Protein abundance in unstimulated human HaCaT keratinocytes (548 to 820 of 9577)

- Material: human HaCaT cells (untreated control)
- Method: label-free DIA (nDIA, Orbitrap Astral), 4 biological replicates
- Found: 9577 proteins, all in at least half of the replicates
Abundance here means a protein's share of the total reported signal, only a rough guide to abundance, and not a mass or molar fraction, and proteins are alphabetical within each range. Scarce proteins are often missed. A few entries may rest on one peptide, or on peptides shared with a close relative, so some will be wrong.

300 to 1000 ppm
symbol,protein id,name
ACLY,P53396,ATP-citrate synthase
ACOT7,O00154,Cytosolic acyl coenzyme A thioester hydrolase
ACTR2,P61160,Actin-related protein 2
ACTR3,P61158,Actin-related protein 3
ADSS2,P30520,Adenylosuccinate synthetase isozyme 2
AHSA1,O95433,Activator of 90 kDa heat shock protein ATPase homolog 1
AIMP1,Q12904,Aminoacyl tRNA synthase complex-interacting multifunctional protein 1
ALDH1A3,P47895,Retinaldehyde dehydrogenase 3
ARCN1,P48444,Coatomer subunit delta
ARPC1B,O15143,Actin-related protein 2/3 complex subunit 1B
BLVRB,P30043,Flavin reductase (NADPH)
CA2,P00918,Carbonic anhydrase 2
CALB1,P05937,Calbindin
CBR1,P16152,Carbonyl reductase [NADPH] 1
CBX3,Q13185,Chromobox protein homolog 3
CBX5,P45973,Chromobox protein homolog 5
CCT6B,Q92526,T-complex protein 1 subunit zeta-2
DDB1,Q16531,DNA damage-binding protein 1
DDT,P30046,D-dopachrome decarboxylase
DYNC1H1,Q14204,Cytoplasmic dynein 1 heavy chain 1
EFHD2,Q96C19,EF-hand domain-containing protein D2
EIF2S3,P41091,Eukaryotic translation initiation factor 2 subunit 3
EIF3I,Q13347,Eukaryotic translation initiation factor 3 subunit I
HARS1,P12081,"Histidine--tRNA ligase, cytoplasmic"
HDAC1,Q13547,Histone deacetylase 1
HNRNPAB,Q99729,Heterogeneous nuclear ribonucleoprotein A/B
ITGB1,P05556,Integrin beta-1
LAD1,O00515,Ladinin-1
MAOB,P27338,Amine oxidase [flavin-containing] B
NARS1,O43776,"Asparagine--tRNA ligase, cytoplasmic"
PSMB5,P28074,Proteasome subunit beta type-5
RAB14,P61106,Ras-related protein Rab-14
RBBP7,Q16576,Histone-binding protein RBBP7
RPS15,P62841,Small ribosomal subunit protein uS19
RUVBL2,Q9Y230,RuvB-like 2
SARS1,P49591,"Serine--tRNA ligase, cytoplasmic"
SEC61G,P60059,Protein transport protein Sec61 subunit gamma
SEPTIN9,Q9UHD8,Septin-9
SLC1A5,Q15758,Neutral amino acid transporter B(0)
SRSF7,Q16629,Serine/arginine-rich splicing factor 7
SSBP1,Q04837,"Single-stranded DNA-binding protein, mitochondrial"
STT3A,P46977,Dolichyl-diphosphooligosaccharide--protein glycosyltransferase subunit STT3A
TARS1,P26639,"Threonine--tRNA ligase 1, cytoplasmic"
TRA2B,P62995,Transformer-2 protein homolog beta
TUBA4A,P68366,Tubulin alpha-4A chain
TUBB6,Q9BUF5,Tubulin beta-6 chain
TXNL1,O43396,Thioredoxin-like protein 1
UQCRC2,P22695,"Cytochrome b-c1 complex subunit 2, mitochondrial"
USP14,P54578,Ubiquitin carboxyl-terminal hydrolase 14
VPS4B,O75351,Vacuolar protein sorting-associated protein 4B

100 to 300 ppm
gene,accession,name
AARS1,P49588,"Alanine--tRNA ligase, cytoplasmic"
ABRACL,Q9P1F3,Costars family protein ABRACL
ACADVL,P49748,"Very long-chain specific acyl-CoA dehydrogenase, mitochondrial"
ACAT1,P24752,"Acetyl-CoA acetyltransferase, mitochondrial"
ADH5,P11766,Alcohol dehydrogenase class-3
ADK,P55263,Adenosine kinase
AIFM1,O95831,"Apoptosis-inducing factor 1, mitochondrial"
AIMP2,Q13155,Aminoacyl tRNA synthase complex-interacting multifunctional protein 2
AK2,P54819,"Adenylate kinase 2, mitochondrial"
AKR1B1,P15121,Aldo-keto reductase family 1 member B1
ALDH2,P05091,"Aldehyde dehydrogenase, mitochondrial"
ANXA3,P12429,Annexin A3
API5,Q9BZZ5,Apoptosis inhibitor 5
ARHGAP1,Q07960,Rho GTPase-activating protein 1
ARL1,P40616,ADP-ribosylation factor-like protein 1
ARPC5,O15511,Actin-related protein 2/3 complex subunit 5
ATAD3A,Q9NVI7,ATPase family AAA domain-containing protein 3A
ATP1A2,P50993,Sodium/potassium-transporting ATPase subunit alpha-2
ATP1B3,P54709,Sodium/potassium-transporting ATPase subunit beta-3
ATP2A2,P16615,Sarcoplasmic/endoplasmic reticulum calcium ATPase 2
ATP5F1D,P30049,"ATP synthase F(1) complex subunit delta, mitochondrial"
B2M,P61769,Beta-2-microglobulin
BSG,P35613,Basigin
BTF3,P20290,Transcription factor BTF3
BZW2,Q9Y6E2,eIF5-mimic protein 1
CALU,O43852,Calumenin
CAT,P04040,Catalase
CD44,P16070,CD44 antigen
CDC37,Q16543,Hsp90 co-chaperone Cdc37
CNN2,Q99439,Calponin-2
COPB1,P53618,Coatomer subunit beta
CORO1C,Q9ULV4,Coronin-1C
COX6C,P09669,Cytochrome c oxidase subunit 6C
CPNE1,Q99829,Copine-1
CPNE3,O75131,Copine-3
CPSF6,Q16630,Cleavage and polyadenylation specificity factor subunit 6
CRABP2,P29373,Cellular retinoic acid-binding protein 2
CRIP1,P50238,Cysteine-rich protein 1
CSNK2A1,P68400,Casein kinase II subunit alpha
CTNNA2,P26232,Catenin alpha-2
CTNNB1,P35222,Catenin beta-1
CTSB,P07858,Cathepsin B
CYB5A,P00167,Cytochrome b5
CYC1,P08574,"Cytochrome c1, heme protein, mitochondrial"
CYFIP2,Q96F07,Cytoplasmic FMR1-interacting protein 2
DDX1,Q92499,ATP-dependent RNA helicase DDX1
DDX21,Q9NR30,Nucleolar RNA helicase 2
DDX6,P26196,Probable ATP-dependent RNA helicase DDX6
DECR1,Q16698,"2,4-dienoyl-CoA reductase [(3E)-enoyl-CoA-producing], mitochondrial"
DHX15,O43143,ATP-dependent RNA helicase DHX15
DLD,P09622,"Dihydrolipoyl dehydrogenase, mitochondrial"
DLST,P36957,"Dihydrolipoyllysine-residue succinyltransferase component of 2-oxoglutarate dehydrogenase complex, mitochondrial"
DNM1L,O00429,Dynamin-1-like protein
DUT,P33316,"Deoxyuridine 5'-triphosphate nucleotidohydrolase, mitochondrial"
ECHS1,P30084,"Enoyl-CoA hydratase, mitochondrial"
EEF1E1,O43324,Eukaryotic translation elongation factor 1 epsilon-1
EHD3,Q9NZN3,EH domain-containing protein 3
EHD4,Q9H223,EH domain-containing protein 4
EIF2S2,P20042,Eukaryotic translation initiation factor 2 subunit 2
EIF3E,P60228,Eukaryotic translation initiation factor 3 subunit E
EIF3F,O00303,Eukaryotic translation initiation factor 3 subunit F
EIF3H,O15372,Eukaryotic translation initiation factor 3 subunit H
EIF3K,Q9UBQ5,Eukaryotic translation initiation factor 3 subunit K
EIF4A3,P38919,Eukaryotic initiation factor 4A-III
EIF4H,Q15056,Eukaryotic translation initiation factor 4H
EIF5,P55010,Eukaryotic translation initiation factor 5
EIF5B,O60841,Eukaryotic translation initiation factor 5B
ELAVL1,Q15717,ELAV-like protein 1
EPRS1,P07814,Bifunctional glutamate/proline--tRNA ligase
ERO1A,Q96HE7,ERO1-like protein alpha
ETF1,P62495,Eukaryotic peptide chain release factor subunit 1
FABP5,Q01469,Fatty acid-binding protein 5
FARSA,Q9Y285,Phenylalanine--tRNA ligase alpha subunit
FDPS,P14324,Farnesyl pyrophosphate synthase
FUBP1,Q96AE4,Far upstream element-binding protein 1
FUS,P35637,RNA-binding protein FUS
GARS1,P41250,Glycine--tRNA ligase
GART,P22102,Trifunctional purine biosynthetic protein adenosine-3
GET3,O43681,ATPase GET3
GLOD4,Q9HC38,Glyoxalase domain-containing protein 4
GOT1,P17174,"Aspartate aminotransferase, cytoplasmic"
GSR,P00390,"Glutathione reductase, mitochondrial"
H1-10,Q92522,Histone H1.10
HACD3,Q9P035,Very-long-chain (3R)-3-hydroxyacyl-CoA dehydratase 3
HADH,Q16836,"Hydroxyacyl-coenzyme A dehydrogenase, mitochondrial"
HADHA,P40939,"Trifunctional enzyme subunit alpha, mitochondrial"
HDGFL2,Q7Z4V5,Hepatoma-derived growth factor-related protein 2
HNRNPH3,P31942,Heterogeneous nuclear ribonucleoprotein H3
HNRNPR,O43390,Heterogeneous nuclear ribonucleoprotein R
HNRNPUL2,Q1KMD3,Heterogeneous nuclear ribonucleoprotein U-like protein 2
HP1BP3,Q5SSJ5,Heterochromatin protein 1-binding protein 3
HPRT1,P00492,Hypoxanthine-guanine phosphoribosyltransferase
HSD17B12,Q53GQ0,Very-long-chain 3-oxoacyl-CoA reductase
HSD17B4,P51659,Peroxisomal multifunctional enzyme type 2
HYOU1,Q9Y4L1,Hypoxia up-regulated protein 1
IDE,P14735,Insulin-degrading enzyme
KARS1,Q15046,Lysine--tRNA ligase
KIF5B,P33176,Kinesin-1 heavy chain
KRT15,P19012,"Keratin, type I cytoskeletal 15"
KRT27,Q7Z3Y8,"Keratin, type I cytoskeletal 27"
LAMP1,P11279,Lysosome-associated membrane glycoprotein 1
LAMP2,P13473,Lysosome-associated membrane glycoprotein 2
LAP3,P28838,Cytosol aminopeptidase
LGALS1,P09382,Galectin-1
LIMA1,Q9UHB6,LIM domain and actin-binding protein 1
LTA4H,P09960,Leukotriene A-4 hydrolase
MAP4,P27816,Microtubule-associated protein 4
MARS1,P56192,"Methionine--tRNA ligase, cytoplasmic"
MAT2B,Q9NZL9,Methionine adenosyltransferase 2 subunit beta
MCM2,P49736,DNA replication licensing factor MCM2
ME2,P23368,"NAD-dependent malic enzyme, mitochondrial"
MKI67,P46013,Proliferation marker protein Ki-67
MRPS27,Q92552,Small ribosomal subunit protein mS27
MVP,Q14764,Major vault protein
MYBBP1A,Q9BQG0,Myb-binding protein 1A
MYL12B/MYL12A,O14950,Myosin regulatory light chain 12B
MYO1C,O00159,Unconventional myosin-Ic
N4BP1,O75113,NEDD4-binding protein 1
NANS,Q9NR45,N-acetylneuraminate-9-phosphate synthase
NAXE,Q8NCW5,NAD(P)H-hydrate epimerase
NIBAN2,Q96TA1,Protein Niban 2
NUDC,Q9Y266,Nuclear migration protein nudC
NUDT21,O43809,Cleavage and polyadenylation specificity factor subunit 5
NUP93,Q8N1F7,Nuclear pore complex protein Nup93
NUTF2,P61970,Nuclear transport factor 2
PAFAH1B1,P43034,Platelet-activating factor acetylhydrolase IB subunit beta
PCMT1,P22061,Protein-L-isoaspartate(D-aspartate) O-methyltransferase
PFDN2,Q9UHV9,Prefoldin subunit 2
PFKL,P17858,"ATP-dependent 6-phosphofructokinase, liver type"
PGRMC1,O00264,Membrane-associated progesterone receptor component 1
PGRMC2,O15173,Membrane-associated progesterone receptor component 2
PLIN3,O60664,Perilipin-3
PNP,P00491,Purine nucleoside phosphorylase
PPP2CA,P67775,Serine/threonine-protein phosphatase 2A catalytic subunit alpha isoform
PRDX4,Q13162,Peroxiredoxin-4
PRMT5,O14744,Protein arginine N-methyltransferase 5
PRPF19,Q9UMS4,Pre-mRNA-processing factor 19
PRPF8,Q6P2Q9,Pre-mRNA-processing-splicing factor 8
PRPS2,P11908,Ribose-phosphate pyrophosphokinase 2
PRXL2A,Q9BRX8,Peroxiredoxin-like 2A
PSMA2,P25787,Proteasome subunit alpha type-2
PSMB7,Q99436,Proteasome subunit beta type-7
PSMC2,P35998,26S proteasome regulatory subunit 7
PSMC4,P43686,26S proteasome regulatory subunit 6B
PSMC5,P62195,26S proteasome regulatory subunit 8
PSMC6,P62333,26S proteasome regulatory subunit 10B
PSMD1,Q99460,26S proteasome non-ATPase regulatory subunit 1
PSMD11,O00231,26S proteasome non-ATPase regulatory subunit 11
PSMD2,Q13200,26S proteasome non-ATPase regulatory subunit 2
PSMD3,O43242,26S proteasome non-ATPase regulatory subunit 3
PSMD9,O00233,26S proteasome non-ATPase regulatory subunit 9
PSME2,Q9UL46,Proteasome activator complex subunit 2
PTPA,Q15257,Serine/threonine-protein phosphatase 2A activator
PYGL,P06737,"Glycogen phosphorylase, liver form"
QARS1,P47897,Glutamine--tRNA ligase
RAB5C,P51148,Ras-related protein Rab-5C
RABIF,P47224,Guanine nucleotide exchange factor MSS4
RAD23A,P54725,UV excision repair protein RAD23 homolog A
RASAL1,O95294,RasGAP-activating-like protein 1
RBBP4,Q09028,Histone-binding protein RBBP4
RBM8A,Q9Y5S9,RNA-binding protein 8A
RCC1,P18754,Regulator of chromosome condensation
RCN1,Q15293,Reticulocalbin-1
RHOA,P61586,Transforming protein RhoA
RPL30,P62888,Large ribosomal subunit protein eL30
RPL34,P49207,Large ribosomal subunit protein eL34
RPL36,Q9Y3U8,Large ribosomal subunit protein eL36
RPS10P5,Q9NQ39,Putative ribosomal protein eS10-like
RPS17,P08708,Small ribosomal subunit protein eS17
RSL1D1,O76021,Ribosomal L1 domain-containing protein 1
SAFB2,Q14151,Scaffold attachment factor B2
SCP2,P22307,Sterol carrier protein 2
SEPTIN11,Q9NVA2,Septin-11
SERPINB13,Q9UIV8,Serpin B13
SF3B1,O75533,Splicing factor 3B subunit 1
SF3B2,Q13435,Splicing factor 3B subunit 2
SLC25A11,Q02978,Mitochondrial 2-oxoglutarate/malate carrier protein
SLC7A5,Q01650,Large neutral amino acids transporter small subunit 1
SLIRP,Q9GZT3,"SRA stem-loop-interacting RNA-binding protein, mitochondrial"
SNRNP70,P08621,U1 small nuclear ribonucleoprotein 70 kDa
SNRPA1,P09661,U2 small nuclear ribonucleoprotein A'
SNRPE,P62304,Small nuclear ribonucleoprotein E
SNU13,P55769,NHP2-like protein 1
SPTAN1,Q13813,"Spectrin alpha chain, non-erythrocytic 1"
SRI,P30626,Sorcin
SRM,P19623,Spermidine synthase
SRP14,P37108,Signal recognition particle 14 kDa protein
SRSF2,Q01130,Serine/arginine-rich splicing factor 2
SRSF6,Q13247,Serine/arginine-rich splicing factor 6
SSR1,P43307,Translocon-associated protein subunit alpha
SSR4,P51571,Translocon-associated protein subunit delta
SSRP1,Q08945,FACT complex subunit SSRP1
STRAP,Q9Y3F4,Serine-threonine kinase receptor-associated protein
SUGT1,Q9Y2Z0,Protein SGT1 homolog
SUPT16H,Q9Y5B9,FACT complex subunit SPT16
SYPL1,Q16563,Synaptophysin-like protein 1
TAGLN3,Q9UI15,Transgelin-3
TECR,Q9NZ01,Very-long-chain enoyl-CoA reductase
TFRC,P02786,Transferrin receptor protein 1
THRAP3,Q9Y2W1,Thyroid hormone receptor-associated protein 3
TMCO1,Q9UM00,Calcium load-activated calcium channel
TMEM43,Q9BTV4,Transmembrane protein 43
TNKS1BP1,Q9C0C2,182 kDa tankyrase-1-binding protein
TNPO1,Q92973,Transportin-1
TOMM40,O96008,Mitochondrial import receptor subunit TOM40 homolog
TPD52,P55327,Tumor protein D52
TPM1,P09493,Tropomyosin alpha-1 chain
TPT1,P13693,Translationally-controlled tumor protein
TRIM25,Q14258,E3 ubiquitin/ISG15 ligase TRIM25
TRIM28,Q13263,Transcription intermediary factor 1-beta
TRIM29,Q14134,Tripartite motif-containing protein 29
TUBB2A,Q13885,Tubulin beta-2A chain
U2SURP,O15042,U2 snRNP-associated SURP motif-containing protein
UBE2I,P63279,SUMO-conjugating enzyme UBC9
UBE2L3,P68036,Ubiquitin-conjugating enzyme E2 L3
UGP2,Q16851,UTP--glucose-1-phosphate uridylyltransferase
UQCRC1,P31930,"Cytochrome b-c1 complex subunit 1, mitochondrial"
UQCRFS1P1,P0C7P4,Putative cytochrome b-c1 complex subunit Rieske-like protein 1
VAPA,Q9P0L0,Vesicle-associated membrane protein-associated protein A
VARS1,P26640,Valine--tRNA ligase
WARS1,P23381,"Tryptophan--tRNA ligase, cytoplasmic"
XPO1,O14980,Exportin-1
YBX3,P16989,Y-box-binding protein 3